## psbC (Photosystem II CP43 reaction center protein) in Arabidopsis thaliana

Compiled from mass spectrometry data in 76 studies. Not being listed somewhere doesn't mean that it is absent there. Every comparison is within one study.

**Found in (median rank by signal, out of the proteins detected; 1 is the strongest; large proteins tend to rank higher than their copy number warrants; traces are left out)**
* shoot; rank 15 of 4100 (6 studies, 6 to 140)
* whole plant; rank 17 of 4600 (5 studies, 14 to 1300)
* leaf; rank 16 of 2600 (14 studies, middle half 8 to 44)
* seedling; rank 26 of 3500 (16 studies, middle half 8 to 96)
* rosette; rank 26 of 2700 (4 studies, 12 to 640)
* leaf epidermis (Arabidopsis thaliana with Fusarium graminearum); rank 37 of 3600 (1 study)
* seedling (Arabidopsis thaliana with Actinacidiphila bryophytorum); rank 48 of 2400 (1 study)
* leaf epidermis; rank 67 of 3700 (1 study)
* seedling (Arabidopsis thaliana with Actinacidiphila cocklensis); rank 60 of 2400 (1 study)
* leaf trichomes; rank 110 of 940 (1 study)
* mature pollen; rank 340 of 3700 (1 study)
* embryo; rank 390 of 1900 (1 study)
* dry seed; rank 510 of 2800 (1 study)
* root; rank 1000 of 5700 (4 studies, 160 to 2000)
* seed; rank 1300 of 7800 (1 study)
* phyllosphere (Methylobacterium extorquens with Arabidopsis thaliana); rank 710 of 2200 (1 study)

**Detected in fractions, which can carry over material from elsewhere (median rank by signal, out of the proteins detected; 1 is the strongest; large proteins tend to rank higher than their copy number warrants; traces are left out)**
* leaf, thylakoid membranes; rank 4 of 1100 (3 studies, 1 to 5)
* chloroplasts; rank 8 of 2000 (2 studies, 7 to 10)
* shoot, thylakoids; rank 11 of 2600 (1 study)
* leaf, chloroplasts; rank 9 of 1400 (1 study)
* thylakoid, grana; rank 4 of 240 (1 study)
* inflorescence, nuclei-enriched extract; rank 26 of 3200 (1 study)
* leaf, cell wall; rank 23 of 2300 (1 study)
* thylakoid, stroma lamellae; rank 17 of 410 (1 study)
* leaf, thylakoid BN-PAGE band 3; rank 25 of 380 (1 study)
* leaf, thylakoid BN-PAGE band 1; rank 39 of 460 (1 study)
* leaf, membranes; rank 86 of 2000 (2 studies, 2 to 170)
* root, plasma membrane; rank 140 of 4800 (1 study)
* leaf, plasmodesmata; rank 26 of 150 (1 study)
* hypocotyl, membranes; rank 67 of 910 (1 study)
* leaf nuclei, nuclear extract; rank 94 of 1600 (1 study)
* leaf, Golgi apparatus; rank 75 of 730 (1 study)
* leaf, lipid droplets; rank 39 of 140 (1 study)
* leaf, thylakoid BN-PAGE band 2; rank 86 of 440 (1 study)
* seed, polysomes; rank 1500 of 5300 (1 study)

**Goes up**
* YFP-AFP2 overexpression vs dwa1 dwa2 double mutant, both in dwa1 dwa2 background, in dry seeds of Arabidopsis thaliana: 5.5× (n=3)
* 24 h white light vs 0 h (etiolated), in whole seedlings of Arabidopsis thaliana Col-0 grown 3 days in the dark: 6.6× (n=3)
* 48 h white light vs 0 h (etiolated), in whole seedlings of Arabidopsis thaliana Col-0 grown 3 days in the dark: 13× (n=3)
* 72 h white light vs 0 h (etiolated), in whole seedlings of Arabidopsis thaliana Col-0 grown 3 days in the dark: 22× (n=3)
* 96 h white light vs 0 h (etiolated), in whole seedlings of Arabidopsis thaliana Col-0 grown 3 days in the dark: 30× (n=3)
* light-grown vs dark-grown, in Arabidopsis thaliana cell suspension cultures: quantified only in light (n=4)

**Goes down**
* iron deficiency vs control, in rosette leaves of hydroponically grown Arabidopsis thaliana Col-0 plants: 1.6× (n=4)
* simultaneous copper and iron deficiency vs control, in rosette leaves of hydroponically grown Arabidopsis thaliana Col-0 plants: 1.8× (n=4)
* 8 h high light vs normal light, in leaves of 5-week-old Arabidopsis thaliana Col-0 plants: 1.5× (n=4)
* Cvi-0 vs Col-0, imbibed seeds, polysomal fraction, in seeds of Arabidopsis thaliana accession Cvi-0 vs seeds of Arabidopsis thaliana accession Col-0: 12× (n=3)
* gun1-101 clpc1 double mutant (20 days) vs wild type (11 days), in seedlings of Arabidopsis thaliana Col-0: 5× (n=3)
* bpg2-2 mutant vs wild type, in 3-day-old Arabidopsis thaliana seedlings: 5.6× (n=3)
* heterozygous uS10c deletion vs wild type, in 3-day-old Arabidopsis thaliana seedlings: 1.8× (n=3)
* bpg2 mutant with heterozygous uS10c deletion vs wild type, in 3-day-old Arabidopsis thaliana seedlings: 15× (n=3)
* 150 mM NaCl for 2 days vs untreated, in Col-0, in seedlings of Arabidopsis thaliana Col-0: 2.7× (n=3)
* lincomycin vs untreated, in Col-0, in 6-day-old Arabidopsis thaliana Col-0 seedlings: 200× (n=3)
* lincomycin vs untreated, in gun1-102 mutant, in 6-day-old Arabidopsis thaliana gun1-102 mutant seedlings: 130× (n=3)
* var1-1 mutant vs wild type, under cold stress at 12 °C, in whole Arabidopsis thaliana plants: 51× (n=3)
* proUBQ10::sfGFP-MfnG (OMY-producing) vs wild type, in shoots of 14-day-old Arabidopsis thaliana seedlings grown on MS Gelzan plates: 2.2× (n=3)
* carbon starvation vs control with carbon, in Arabidopsis thaliana Col-0 plants: 1.9× (n=4)
* nitrogen starvation vs control with nitrogen, in Arabidopsis thaliana Col-0 plants: 1.6× (n=4)
* carbon starvation vs control with carbon, in atg5 knockout, in Arabidopsis thaliana plants: 4.1× (n=4)
* carbon starvation vs control with carbon, in atg7 knockout, in Arabidopsis thaliana plants: 4.3× (n=4); this study has 2 more such comparisons

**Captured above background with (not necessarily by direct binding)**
* RPT4a pull-down vs untagged Col-0 control, both without ATP, in affinity purifications from Arabidopsis thaliana seedlings: 2.5× (n=3)
* AP-3β-GFP pull-down vs GFP alone, in anti-GFP pull-downs from 7-day-old Arabidopsis thaliana seedlings expressing AP-3β-GFP vs anti-GFP pull-downs from 7-day-old Arabidopsis thaliana seedlings expressing GFP: quantified only in AP-3β-GFP (n=2)
* SWP73A-YFP pull-down vs YFP-only control, in anti-GFP pull-downs from three-week-old Arabidopsis thaliana plants: 2× (n=6)
* ERC1-TurboID pull-down vs TurboID alone, in streptavidin pull-downs of biotinylated proteins from Arabidopsis thaliana seedlings expressing TurboID: 2.3× (n=3)
* AtMC3-GFP pull-down vs wild-type (no GFP) pull-down, both well-watered, in anti-GFP pull-downs from 3-week-old Arabidopsis thaliana plants: 2.2× (n=4)

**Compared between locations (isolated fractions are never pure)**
* purified trichomes vs trichome-depleted leaf, in Arabidopsis thaliana: 8.7× lower (n=4)